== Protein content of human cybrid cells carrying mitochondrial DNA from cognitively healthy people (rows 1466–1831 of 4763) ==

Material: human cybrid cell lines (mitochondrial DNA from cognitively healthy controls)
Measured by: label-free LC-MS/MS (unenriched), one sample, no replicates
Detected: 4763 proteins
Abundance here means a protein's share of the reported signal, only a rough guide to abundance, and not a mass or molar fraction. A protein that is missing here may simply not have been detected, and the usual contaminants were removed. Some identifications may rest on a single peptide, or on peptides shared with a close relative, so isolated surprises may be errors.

BAF chromatin remodeling complex subunit BCL7C (BCL7C) — 49 ppm
Protein kinase C alpha type (PRKCA) — 49 ppm
Rac family small GTPase 1 (RAC1) — 49 ppm
Very long-chain specific acyl-CoA dehydrogenase, mitochondrial (ACADVL) — 49 ppm
F-actin-capping protein subunit alpha-2 (CAPZA2) — 49 ppm
Transmembrane 9 superfamily member 3 (TM9SF3) — 49 ppm
Pseudouridylate synthase 1 homolog (PUS1) — 49 ppm
Translin-associated protein X (TSNAX) — 49 ppm
Cytochrome c oxidase assembly factor 6 homolog (COA6) — 48 ppm
Nuclear pore membrane glycoprotein 210 (NUP210) — 48 ppm
Heterogeneous nuclear ribonucleoprotein L-like (HNRNPLL) — 48 ppm
Zinc finger MYM-type protein 2 (ZMYM2) — 48 ppm
Regulation of nuclear pre-mRNA domain-containing protein 1A (RPRD1A) — 48 ppm
Alkyldihydroxyacetonephosphate synthase, peroxisomal (AGPS) — 48 ppm
MOB kinase activator 1B (MOB1B) — 48 ppm
Histone H3.3 (H3-3A) — 48 ppm
Cleavage stimulation factor subunit 1 (CSTF1) — 48 ppm
Epidermal growth factor receptor (EGFR) — 48 ppm
Peptidyl-prolyl cis-trans isomerase FKBP9 (FKBP9) — 48 ppm
Serine/threonine-protein phosphatase 2A 56 kDa regulatory subunit epsilon isoform (PPP2R5E) — 48 ppm
COP9 signalosome complex subunit 3 (COPS3) — 47 ppm
Tubulin-specific chaperone E (TBCE) — 47 ppm
RNA polymerase-associated protein LEO1 (LEO1) — 47 ppm
Alpha-ketoglutarate-dependent dioxygenase FTO (FTO) — 47 ppm
cAMP-dependent protein kinase catalytic subunit alpha (PRKACA) — 47 ppm
Large ribosomal subunit protein eL33 (RPL35A) — 47 ppm
Phosphatidylinositol transfer protein beta isoform (PITPNB) — 47 ppm
Cohesin subunit SA-2 (STAG2) — 47 ppm
RNA cytidine acetyltransferase (NAT10) — 47 ppm
Spermine synthase (SMS) — 47 ppm
MYG1 exonuclease (MYG1) — 46 ppm
COP9 signalosome complex subunit 6 (COPS6) — 46 ppm
Sorting nexin-2 (SNX2) — 46 ppm
Ubiquilin-1 (UBQLN1) — 46 ppm
Galectin-3-binding protein (LGALS3BP) — 46 ppm
Probable ATP-dependent RNA helicase DDX47 (DDX47) — 46 ppm
IST1 homolog (IST1) — 46 ppm
V-type proton ATPase subunit G 1 (ATP6V1G1) — 46 ppm
AP-1 complex subunit gamma-1 (AP1G1) — 46 ppm
Dehydrogenase/reductase SDR family member 6 (BDH2) — 46 ppm
3-hydroxyisobutyrate dehydrogenase, mitochondrial (HIBADH) — 46 ppm
Mitochondrial-processing peptidase subunit beta (PMPCB) — 46 ppm
Proteasome subunit beta type-2 (PSMB2) — 46 ppm
Nuclear pore complex protein Nup133 (NUP133) — 46 ppm
Selenide, water dikinase 1 (SEPHS1) — 46 ppm
Protein FAM107B (FAM107B) — 46 ppm
Mortality factor 4-like protein 2 (MORF4L2) — 46 ppm
BOS complex subunit NCLN (NCLN) — 46 ppm
5'-nucleotidase domain-containing protein 2 (NT5DC2) — 46 ppm
YTH domain-containing family protein (YTHDF3) — 46 ppm
Inositol monophosphatase 1 (IMPA1) — 45 ppm
Multifunctional procollagen lysine hydroxylase and glycosyltransferase LH3 (PLOD3) — 45 ppm
Destrin (DSTN) — 45 ppm
Erlin-2 (ERLIN2) — 45 ppm
Small nuclear ribonucleoprotein F (SNRPF) — 45 ppm
WD repeat-containing protein 36 (WDR36) — 45 ppm
Mitochondrial ribosomal protein S7 (MRPS7) — 45 ppm
Plastin-3 (PLS3) — 45 ppm
Polypeptide N-acetylgalactosaminyltransferase 2 (GALNT2) — 45 ppm
RAB3 GTPase activating non-catalytic protein subunit 2 (RAB3GAP2) — 45 ppm
Cytochrome b-c1 complex subunit 6, mitochondrial (UQCRH) — 45 ppm
ELKS/RAB6-interacting/CAST family member 1 (ERC1) — 45 ppm
Heat shock factor-binding protein 1 (HSBP1) — 45 ppm
Serine/threonine-protein phosphatase 6 catalytic subunit (PPP6C) — 45 ppm
Eukaryotic translation initiation factor 1 (EIF1) — 45 ppm
Calcium homeostasis endoplasmic reticulum protein (CHERP) — 45 ppm
Dual specificity protein phosphatase 23 (DUSP23) — 45 ppm
Metaxin-2 (MTX2) — 45 ppm
Non-histone chromosomal protein HMG-17 (HMGN2) — 45 ppm
COP9 signalosome complex subunit 7b (COPS7B) — 45 ppm
Dihydropteridine reductase (QDPR) — 44 ppm
Transmembrane emp24 domain-containing protein 9 (TMED9) — 44 ppm
Zinc finger C2HC-type containing 1A (ZC2HC1A) — 44 ppm
Kinetochore protein Spc24 (SPC24) — 44 ppm
Interferon regulatory factor 2-binding protein 2 (IRF2BP2) — 44 ppm
Tyrosine-protein phosphatase non-receptor type 1 (PTPN1) — 44 ppm
MMS19 nucleotide excision repair protein homolog (MMS19) — 44 ppm
Neurabin-2 (PPP1R9B) — 44 ppm
Importin subunit alpha-4 (KPNA3) — 44 ppm
Lymphokine-activated killer T-cell-originated protein kinase (PBK) — 44 ppm
Protein PIMREG (PIMREG) — 44 ppm
tRNA nucleotidyl transferase 1 (TRNT1) — 44 ppm
Cysteine and histidine-rich domain-containing protein 1 (CHORDC1) — 44 ppm
DnaJ homolog subfamily B member 6 (DNAJB6) — 44 ppm
Ran-binding protein 3 (RANBP3) — 44 ppm
Cytoplasmic dynein 1 light intermediate chain 2 (DYNC1LI2) — 44 ppm
Doublecortin (DCX) — 44 ppm
Mitochondrial inner membrane m-AAA protease component AFG3L2 (AFG3L2) — 43 ppm
Estrogen related receptor alpha (ESRRA) — 43 ppm
Negative elongation factor E (NELFE) — 43 ppm
Cytochrome c oxidase assembly factor 4 homolog, mitochondrial (COA4) — 43 ppm
Transport and Golgi organization protein 1 homolog (MIA3) — 43 ppm
Nuclear pore complex protein Nup155 (NUP155) — 43 ppm
Transcription elongation factor A protein-like 5 (TCEAL5) — 43 ppm
Inosine-5'-monophosphate dehydrogenase 1 (IMPDH1) — 43 ppm
Eukaryotic translation initiation factor 3 subunit M (EIF3M) — 43 ppm
RNA-binding protein 33 (RBM33) — 43 ppm
Mitochondrial potassium channel (CCDC51) — 43 ppm
Remodeling and spacing factor 1 (RSF1) — 43 ppm
Ryanodine receptor 2 (RYR2) — 43 ppm
Ribosome-binding protein 1 (RRBP1) — 43 ppm
Mannose-P-dolichol utilization defect 1 protein (MPDU1) — 43 ppm
Phenylalanine--tRNA ligase alpha subunit (FARSA) — 43 ppm
GrpE protein homolog 1, mitochondrial (GRPEL1) — 43 ppm
Cytosolic iron-sulfur assembly component 2B (CIAO2B) — 43 ppm
Transcription elongation factor SPT5 (SUPT5H) — 43 ppm
Peptidyl-prolyl cis-trans isomerase E (PPIE) — 43 ppm
BAG family molecular chaperone regulator 2 (BAG2) — 42 ppm
Coatomer subunit epsilon (COPE) — 42 ppm
Tight junction protein 1 (TJP1) — 42 ppm
Protein SSXT (SS18) — 42 ppm
Protein ZNRD2 (ZNRD2) — 42 ppm
Malignant T-cell-amplified sequence 1 (MCTS1) — 42 ppm
EF-hand domain-containing protein D2 (EFHD2) — 42 ppm
Multiple myeloma tumor-associated protein 2 (MMTAG2) — 42 ppm
Actin-related protein 2/3 complex subunit 3 (ARPC3) — 42 ppm
RUN and FYVE domain-containing protein 1 (RUFY1) — 42 ppm
Ecm29 proteasome adaptor and scaffold (ECPAS) — 42 ppm
Vacuolar protein sorting-associated protein 28 homolog (VPS28) — 42 ppm
Ribosome production factor 2 homolog (RPF2) — 42 ppm
GRB10 interacting GYF protein 2 (GIGYF2) — 42 ppm
Probable ATP-dependent RNA helicase DDX27 (DDX27) — 42 ppm
Zinc finger CCCH-type containing, antiviral 1 (ZC3HAV1) — 41 ppm
Signal peptidase complex subunit 2 (SPCS2) — 41 ppm
NudC domain-containing protein 2 (NUDCD2) — 41 ppm
Large ribosomal subunit protein uL1m (MRPL1) — 41 ppm
AP-3 complex subunit beta-1 (AP3B1) — 41 ppm
DnaJ homolog subfamily B member 1 (DNAJB1) — 41 ppm
THO complex subunit 2 (THOC2) — 41 ppm
Thioredoxin, mitochondrial (TXN2) — 41 ppm
DnaJ homolog subfamily C member 10 (DNAJC10) — 41 ppm
Caspase-3 (CASP3) — 41 ppm
RNA-binding protein 27 (RBM27) — 41 ppm
Triokinase/FMN cyclase (TKFC) — 41 ppm
GTP-binding protein Rheb (RHEB) — 41 ppm
26S proteasome non-ATPase regulatory subunit 5 (PSMD5) — 41 ppm
Ubiquitin-fold modifier-conjugating enzyme 1 (UFC1) — 41 ppm
Branched-chain-amino-acid aminotransferase, cytosolic (BCAT1) — 41 ppm
Mitochondrial import inner membrane translocase subunit Tim10 (TIMM10) — 40 ppm
SAFB-like transcription modulator (SLTM) — 40 ppm
Ubiquinone biosynthesis protein COQ9, mitochondrial (COQ9) — 40 ppm
Methionine aminopeptidase 1 (METAP1) — 40 ppm
tRNA (guanine(6)-N(2))-methyltransferase THUMP3 (THUMPD3) — 40 ppm
Eukaryotic translation initiation factor 4E-binding protein 1 (EIF4EBP1) — 40 ppm
Gamma-taxilin (TXLNG) — 40 ppm
Antioxidant 1 copper chaperone (ATOX1) — 40 ppm
Coiled-coil domain-containing protein 6 (CCDC6) — 40 ppm
Peflin (PEF1) — 40 ppm
Ribosome-recycling factor, mitochondrial (MRRF) — 40 ppm
Nuclear pore complex protein Nup160 (NUP160) — 40 ppm
Mitochondrial ornithine transporter 1 (SLC25A15) — 40 ppm
Elongin-A (ELOA) — 40 ppm
S-formylglutathione hydrolase (ESD) — 40 ppm
Serine and arginine repetitive matrix 1 (SRRM1) — 40 ppm
La-related protein 1 (LARP1) — 40 ppm
Centrosomal protein 43 (CEP43) — 40 ppm
L-aminoadipate-semialdehyde dehydrogenase-phosphopantetheinyl transferase (AASDHPPT) — 40 ppm
CYFIP related Rac1 interactor B (CYRIB) — 40 ppm
Methyltransferase HEMK2 (HEMK2) — 40 ppm
Proteasome subunit alpha type-2 (PSMA2) — 40 ppm
N(6)-adenosine-methyltransferase catalytic subunit METTL3 (METTL3) — 40 ppm
LEM domain-containing protein 2 (LEMD2) — 40 ppm
Guanine nucleotide-binding protein G(I)/G(S)/G(O) subunit gamma-4 (GNG4) — 40 ppm
Translin (TSN) — 39 ppm
pre-mRNA 3' end processing protein WDR33 (WDR33) — 39 ppm
RNA-binding protein 10 (RBM10) — 39 ppm
SMARCA1 protein (SMARCA1) — 39 ppm
Ubiquitin-fold modifier 1 (UFM1) — 39 ppm
HEAT repeat-containing protein 1 (HEATR1) — 39 ppm
Profilin-3 (PFN3) — 39 ppm
Microfibrillar-associated protein 1 (MFAP1) — 39 ppm
Calcineurin B homologous protein 1 (CHP1) — 39 ppm
Cell cycle control protein 50A (TMEM30A) — 39 ppm
Coiled-coil domain-containing protein 86 (CCDC86) — 39 ppm
Beta-glucuronidase (GUSB) — 39 ppm
ATP-dependent RNA helicase DHX8 (DHX8) — 39 ppm
Protein polybromo-1 (PBRM1) — 39 ppm
EH domain containing 1 (EHD1) — 39 ppm
Elongation factor G, mitochondrial (GFM1) — 39 ppm
AP-2 complex subunit mu (AP2M1) — 38 ppm
Transformer-2 protein homolog beta (TRA2B) — 38 ppm
Deoxyhypusine synthase (DHPS) — 38 ppm
Large ribosomal subunit protein uL16m (MRPL16) — 38 ppm
Cytoplasmic dynein 1 light intermediate chain 1 (DYNC1LI1) — 38 ppm
Gephyrin (GPHN) — 38 ppm
Survival motor neuron protein (SMN1) — 38 ppm
Solute carrier family 3 member 2 (SLC3A2) — 38 ppm
Ubiquitin recognition factor in ER-associated degradation protein 1 (UFD1) — 38 ppm
Tumor susceptibility gene 101 protein (TSG101) — 38 ppm
WAS protein family homolog 2 (WASH2P) — 38 ppm
Carnitine O-palmitoyltransferase 2, mitochondrial (CPT2) — 38 ppm
Procollagen-lysine,2-oxoglutarate 5-dioxygenase 1 (PLOD1) — 38 ppm
Nicastrin (NCSTN) — 38 ppm
Voltage-dependent calcium channel subunit alpha-2/delta-1 (CACNA2D1) — 38 ppm
SAC1 like phosphatidylinositide phosphatase (SACM1L) — 38 ppm
Tubulin beta-2A chain (TUBB2A) — 38 ppm
Growth hormone-inducible transmembrane protein (GHITM) — 38 ppm
Rho guanine nucleotide exchange factor 7 (ARHGEF7) — 38 ppm
NudC domain-containing protein 3 (NUDCD3) — 38 ppm
Charged multivesicular body protein 5 (CHMP5) — 38 ppm
NADH dehydrogenase [ubiquinone] 1 beta subcomplex subunit 7 (NDUFB7) — 37 ppm
Translational activator of cytochrome c oxidase 1 (TACO1) — 37 ppm
Transcription initiation factor IIA subunit 2 (GTF2A2) — 37 ppm
Notchless protein homolog 1 (NLE1) — 37 ppm
Crooked neck-like protein 1 (CRNKL1) — 37 ppm
Mth938 domain-containing protein (AAMDC) — 37 ppm
Thimet oligopeptidase (THOP1) — 37 ppm
Engulfment and cell motility protein 1 (ELMO1) — 37 ppm
Transcription factor AP-2-beta (TFAP2B) — 37 ppm
Protein tyrosine phosphatase non-receptor type 11 (PTPN11) — 37 ppm
Unconventional myosin-VI (MYO6) — 37 ppm
AP-1 complex subunit mu-1 (AP1M1) — 37 ppm
2-iminobutanoate/2-iminopropanoate deaminase (RIDA) — 37 ppm
Cyclin-dependent kinase 2-associated protein 1 (CDK2AP1) — 37 ppm
Replication factor C subunit 3 (RFC3) — 37 ppm
Mitochondrial 2-oxoglutarate/malate carrier protein (SLC25A11) — 37 ppm
RNA-binding protein FXR1 (FXR1) — 37 ppm
U5 small nuclear ribonucleoprotein 40 kDa protein (SNRNP40) — 37 ppm
Ras-related protein Rab-5A (RAB5A) — 37 ppm
Condensin complex subunit 2 (NCAPH) — 36 ppm
Malectin (MLEC) — 36 ppm
E3 ubiquitin-protein ligase TRIM4 (TRIM4) — 36 ppm
Rho guanine nucleotide exchange factor 2 (ARHGEF2) — 36 ppm
Adenylosuccinate lyase (ADSL) — 36 ppm
SURP and G-patch domain containing 2 (SUGP2) — 36 ppm
PDZ and LIM domain protein 1 (PDLIM1) — 36 ppm
THO complex subunit 6 (THOC6) — 36 ppm
Golgi integral membrane protein 4 (GOLIM4) — 36 ppm
Pericentriolar material 1 (PCM1) — 36 ppm
Large ribosomal subunit protein bL19m (MRPL19) — 36 ppm
mRNA export factor RAE1 (RAE1) — 36 ppm
Prenylcysteine oxidase 1-like (PCYOX1L) — 36 ppm
Kynurenine--oxoglutarate transaminase 3 (KYAT3) — 36 ppm
Protein transport protein Sec23A (SEC23A) — 36 ppm
Dynamin-like 120 kDa protein, mitochondrial (OPA1) — 36 ppm
Huntingtin-interacting protein K (HYPK) — 36 ppm
Mitochondrial antiviral-signaling protein (MAVS) — 36 ppm
Large ribosomal subunit protein uL5 (RPL11) — 36 ppm
WD repeat-containing protein 3 (WDR3) — 36 ppm
Mediator of RNA polymerase II transcription subunit 4 (MED4) — 35 ppm
Partner of Y14 and mago (PYM1) — 35 ppm
Prenylcysteine oxidase 1 (PCYOX1) — 35 ppm
RNA-binding protein NOB1 (NOB1) — 35 ppm
NEDD8-activating enzyme E1 catalytic subunit (UBA3) — 35 ppm
RRP12-like protein (RRP12) — 35 ppm
Unc-45 myosin chaperone A (UNC45A) — 35 ppm
NADH dehydrogenase [ubiquinone] 1 alpha subcomplex subunit 12 (NDUFA12) — 35 ppm
Testis-specific Y-encoded-like protein 5 (TSPYL5) — 35 ppm
protein disulfide-isomerase (CRELD1) — 35 ppm
Glutamine--fructose-6-phosphate aminotransferase [isomerizing] 1 (GFPT1) — 35 ppm
Protein strawberry notch homolog 2 (SBNO2) — 35 ppm
Nodal modulator 1 (NOMO1) — 35 ppm
C-Jun-amino-terminal kinase-interacting protein 4 (SPAG9) — 35 ppm
Symplekin (SYMPK) — 35 ppm
Phytanoyl-CoA hydroxylase-interacting protein-like (PHYHIPL) — 35 ppm
Secretogranin-1 (CHGB) — 35 ppm
Protein LSM14 homolog B (LSM14B) — 35 ppm
Endophilin-B1 (SH3GLB1) — 35 ppm
A-kinase anchor protein 12 (AKAP12) — 35 ppm
DNA-directed RNA polymerases I and III subunit RPAC1 (POLR1C) — 34 ppm
Protein C10 (C12orf57) — 34 ppm
Elongation factor Ts, mitochondrial (TSFM) — 34 ppm
Aldehyde dehydrogenase (ALDH3A2) — 34 ppm
Vacuolar protein sorting-associated protein 72 homolog (VPS72) — 34 ppm
La-related protein 7 (LARP7) — 34 ppm
Gamma-soluble NSF attachment protein (NAPG) — 34 ppm
Gamma-tubulin complex component (TUBGCP2) — 34 ppm
Pleckstrin homology domain interacting protein (PHIP) — 34 ppm
Phosphoribosyl pyrophosphate synthase-associated protein 1 (PRPSAP1) — 34 ppm
Small ribosomal subunit protein mS26 (MRPS26) — 34 ppm
Transcriptional regulator ATRX (ATRX) — 34 ppm
DCC-interacting protein 13-alpha (APPL1) — 34 ppm
MICOS complex subunit MIC26 (APOO) — 34 ppm
Glutathione S-transferase LANCL1 (LANCL1) — 34 ppm
Protein kinase C and casein kinase substrate in neurons protein 2 (PACSIN2) — 34 ppm
BRCA2 and CDKN1A-interacting protein (BCCIP) — 33 ppm
Mitochondrial import inner membrane translocase subunit Tim8 A (TIMM8A) — 33 ppm
SEC23-interacting protein (SEC23IP) — 33 ppm
Non-histone chromosomal protein HMG-14 (HMGN1) — 33 ppm
ESF1 homolog (ESF1) — 33 ppm
CAAX prenyl protease 1 homolog (ZMPSTE24) — 33 ppm
Serine/threonine-protein kinase WNK1 (WNK1) — 33 ppm
Multiple inositol polyphosphate phosphatase 1 (MINPP1) — 33 ppm
Ubiquitin specific peptidase 9 X-linked (USP9X) — 33 ppm
Exosome complex component 10 (EXOSC10) — 33 ppm
Mitochondrial ribosomal protein L45 (MRPL45) — 33 ppm
Ubiquitin carboxyl-terminal hydrolase 10 (USP10) — 33 ppm
FAST kinase domain-containing protein 4 (TBRG4) — 33 ppm
Inorganic pyrophosphatase 2, mitochondrial (PPA2) — 33 ppm
ATP binding cassette subfamily D member 3 (ABCD3) — 33 ppm
Nuclear cap-binding protein subunit 2 (NCBP2) — 33 ppm
Cytotoxic granule associated RNA binding protein TIA1 (TIA1) — 33 ppm
Signal peptide peptidase (HM13) — 33 ppm
Regulator of chromosome condensation (RCC1) — 32 ppm
Replication factor C subunit 5 (RFC5) — 32 ppm
Capping protein inhibiting regulator of actin dynamics (CRACD) — 32 ppm
Succinate--CoA ligase [ADP/GDP-forming] subunit alpha, mitochondrial (SUCLG1) — 32 ppm
Deoxyribonuclease-2-alpha (DNASE2) — 32 ppm
Dipeptidyl peptidase 1 (CTSC) — 32 ppm
OXA1L mitochondrial inner membrane protein (OXA1L) — 32 ppm
Actin-binding protein WASF2 (WASF2) — 32 ppm
Insulin-like growth factor-binding protein-like 1 (IGFBPL1) — 32 ppm
AN1-type zinc finger protein 6 (ZFAND6) — 32 ppm
mRNA turnover protein 4 homolog (MRTO4) — 32 ppm
Pumilio homolog 3 (PUM3) — 32 ppm
Calponin (CNN2) — 32 ppm
Programmed cell death protein 10 (PDCD10) — 32 ppm
Protein disulfide isomerase CRELD2 (CRELD2) — 32 ppm
Thioredoxin domain-containing protein 12 (TXNDC12) — 32 ppm
Protein ERGIC-53 (LMAN1) — 32 ppm
GMP reductase (GMPR2) — 32 ppm
U6 snRNA-associated Sm-like protein LSm2 (LSM2) — 32 ppm
Glutamyl-tRNA(Gln) amidotransferase subunit C, mitochondrial (H0YIV9) — 32 ppm
Transmembrane emp24 domain-containing protein 2 (TMED2) — 32 ppm
Centrin-2 (CETN2) — 32 ppm
Mitotic spindle assembly checkpoint protein MAD2A (MAD2L1) — 32 ppm
Neutral amino acid transporter B(0) (SLC1A5) — 32 ppm
RNA binding protein fox-1 homolog 2 (RBFOX2) — 32 ppm
Condensin complex subunit 1 (NCAPD2) — 32 ppm
Methionine-R-sulfoxide reductase B2, mitochondrial (MSRB2) — 32 ppm
Cytosolic Fe-S cluster assembly factor NUBP1 (NUBP1) — 32 ppm
Transcription factor BTF3 homolog 4 (BTF3L4) — 31 ppm
RNA polymerase-associated protein RTF1 homolog (RTF1) — 31 ppm
Acyl-coenzyme A thioesterase 9, mitochondrial (ACOT9) — 31 ppm
Raftlin (RFTN1) — 31 ppm
Transcription factor HES-1 (HES1) — 31 ppm
Synaptopodin (SYNPO) — 31 ppm
Leucine-rich repeat-containing protein 20 (LRRC20) — 31 ppm
Dual specificity mitogen-activated protein kinase kinase 2 (MAP2K2) — 31 ppm
Phosphoacetylglucosamine mutase (PGM3) — 31 ppm
WW domain-binding protein 2 (WBP2) — 31 ppm
Guanine nucleotide-binding protein G(q) subunit alpha (GNAQ) — 31 ppm
Ubiquitin-conjugating enzyme E2 G2 (UBE2G2) — 31 ppm
SNARE-associated protein Snapin (SNAPIN) — 31 ppm
Melanoma-associated antigen B2 (MAGEB2) — 31 ppm
2',3'-cyclic-nucleotide 3'-phosphodiesterase (CNP) — 31 ppm
Nuclear pore complex protein Nup98-Nup96 (NUP98) — 31 ppm
Armadillo repeat-containing protein 6 (ARMC6) — 31 ppm
Microtubule-associated protein 1S (MAP1S) — 31 ppm
CCR4-NOT transcription complex subunit 9 (CNOT9) — 31 ppm
Ubiquitin-like domain-containing CTD phosphatase 1 (UBLCP1) — 31 ppm
SET domain bifurcated histone lysine methyltransferase 1 (SETDB1) — 31 ppm
Pleiotropic regulator 1 (PLRG1) — 31 ppm
Rab-interacting lysosomal protein (RILP) — 31 ppm
RNA polymerase-associated protein CTR9 homolog (CTR9) — 31 ppm
Peptidyl-prolyl cis-trans isomerase FKBP8 (FKBP8) — 31 ppm
Protein canopy homolog 3 (CNPY3) — 31 ppm
Cell growth-regulating nucleolar protein (LYAR) — 31 ppm
ATP synthase peripheral stalk subunit F6, mitochondrial (ATP5PF) — 30 ppm
Proteasome subunit beta type-3 (PSMB3) — 30 ppm
Stathmin-2 (STMN2) — 30 ppm
Nuclear transcription factor Y subunit gamma (NFYC) — 30 ppm
Zinc finger CCCH domain-containing protein 4 (ZC3H4) — 30 ppm
Synaptic vesicle glycoprotein 2A (SV2A) — 30 ppm
Striatin-4 (STRN4) — 30 ppm
m7GpppX diphosphatase (DCPS) — 30 ppm
Protein dpy-30 homolog (DPY30) — 30 ppm
Alpha-ketoglutarate dehydrogenase component 4 (KGD4) — 30 ppm
Contactin-1 (CNTN1) — 30 ppm
Secretory carrier-associated membrane protein 3 (SCAMP3) — 30 ppm
NADH dehydrogenase [ubiquinone] 1 alpha subcomplex subunit 7 (NDUFA7) — 30 ppm
Large ribosomal subunit protein mL64 (GADD45GIP1) — 30 ppm
Homeobox protein Meis2 (MEIS2) — 30 ppm
Tyrosine-protein kinase ABL2 (ABL2) — 30 ppm
Aflatoxin B1 aldehyde reductase member 2 (AKR7A2) — 29 ppm
Beta-hexosaminidase subunit beta (HEXB) — 29 ppm